== mic10 (MICOS complex subunit mic10) in Neurospora crassa ==

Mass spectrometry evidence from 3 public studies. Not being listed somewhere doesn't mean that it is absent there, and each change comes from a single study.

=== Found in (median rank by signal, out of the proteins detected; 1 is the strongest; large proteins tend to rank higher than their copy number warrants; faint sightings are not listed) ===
conidia — rank 1400 of 3600 (1 study)
mycelium — rank 1400 of 3600 (1 study)
cultured cells — rank 1500 of 3200 (2 studies, 1400 to 1600)